== Medium-chain-fatty-acid CoA ligase (PP_0763) in Pseudomonas putida ==

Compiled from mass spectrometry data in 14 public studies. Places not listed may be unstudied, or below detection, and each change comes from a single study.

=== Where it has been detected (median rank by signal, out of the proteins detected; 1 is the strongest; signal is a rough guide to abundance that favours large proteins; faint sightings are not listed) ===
- cultured cells | #360 of 2000 (14 studies, middle half 250 to 410)

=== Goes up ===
- gacA deletion vs parent strain — engineered Pseudomonas putida KT2440 strain 2162 cells — 1.6x (n=4)
- acetate vs glucose as carbon source — Pseudomonas putida KT2440 wild-type strain cultures — 9.1x (n=3)
- glucose with acetate vs glucose alone — Pseudomonas putida KT2440 wild-type strain cultures — 1.6x (n=3)
- evolved strain LSM1 vs parental strain JE3692, both in glucose minimal medium — cells of engineered Pseudomonas putida KT2440 strains — 1.6x (n=4)
- evolved strain LSM1 vs parental strain JE3692, both in high sugar mixture medium — cells of engineered Pseudomonas putida KT2440 strains — 2.6x (n=4)
- CRISPRi PP_0751+PP_4192 vs control strain — Pseudomonas putida KT2440 CRISPRi strains engineered for isoprenol production — 1.5x (n=3)
- CRISPRi PP_0813+PP_0814+PP_0815 vs control strain — Pseudomonas putida KT2440 CRISPRi strains engineered for isoprenol production — 1.6x (n=3)
- CRISPRi PP_0814+PP_0815+PP_1506 vs control strain — Pseudomonas putida KT2440 CRISPRi strains engineered for isoprenol production — 1.5x (n=3)

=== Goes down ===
- p-coumarate added to D-alanine and L-malate vs D-alanine and L-malate alone — engineered Pseudomonas putida KT2440 strain grown in M9 minimal medium — 3.1x (n=3)
- isoprenol vs no isoprenol — Pseudomonas putida KT2440 strain HGL0496 cultured in M9 glucose medium — 1.9x (n=3)
- isoprenol vs no isoprenol — Pseudomonas putida KT2440 strain HGL0500 cultured in M9 glucose medium — 2.5x (n=3)
- isoprenol vs no isoprenol — Pseudomonas putida KT2440 strain HGL0638 cultured in M9 glucose medium — 7.3x (n=3)
- 1 g/L isoprenol vs no isoprenol — Pseudomonas putida KT2440 carrying an empty vector — 2x (n=4)
- CRISPRi of PP_0226, PP_2339, PP_3365 vs control strain — Pseudomonas putida KT2440 cultures — 1.8x (n=3)
- CRISPRi of PP_0813, PP_1769, PP_4189 vs control strain — Pseudomonas putida KT2440 isoprenol-producing CRISPRi strains — 2.6x (n=3)
- CRISPRi PP_0368+PP_0437 vs control strain — Pseudomonas putida KT2440 CRISPRi strains engineered for isoprenol production — 3.2x (n=3)
- CRISPRi PP_0368+PP_0751+PP_0812 vs control strain — Pseudomonas putida KT2440 CRISPRi strains engineered for isoprenol production — 1.7x (n=3)
- CRISPRi PP_0368+PP_0751+PP_0813 vs control strain — Pseudomonas putida KT2440 CRISPRi strains engineered for isoprenol production — 1.6x (n=3)
- CRISPRi PP_0368+PP_0812+PP_4189 vs control strain — Pseudomonas putida KT2440 CRISPRi strains engineered for isoprenol production — 2x (n=3); this study has 4 more such comparisons